# CYP71B10 – Cytochrome P450 71B10 in Arabidopsis thaliana

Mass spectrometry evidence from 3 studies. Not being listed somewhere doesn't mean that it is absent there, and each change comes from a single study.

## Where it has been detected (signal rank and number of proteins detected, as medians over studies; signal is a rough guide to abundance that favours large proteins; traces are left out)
  seed: no. 1600 of 7800 (1 study)
  dry seed: no. 1600 of 2800 (1 study)

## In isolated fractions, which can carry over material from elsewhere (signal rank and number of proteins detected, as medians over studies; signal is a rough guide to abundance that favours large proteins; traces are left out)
  seed, polysomes: no. 980 of 5300 (1 study)
  seed, monosomes: no. 1200 of 6300 (1 study)

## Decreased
  seeds of Arabidopsis thaliana accession Col-0; imbibed (48 h) vs after-ripened seeds, monosomal fraction: 4.7× (n=3)
  seeds of Arabidopsis thaliana accession Cvi-0 vs seeds of Arabidopsis thaliana accession Col-0; Cvi-0 vs Col-0, freshly harvested seeds, monosomal fraction: 42× (n=3)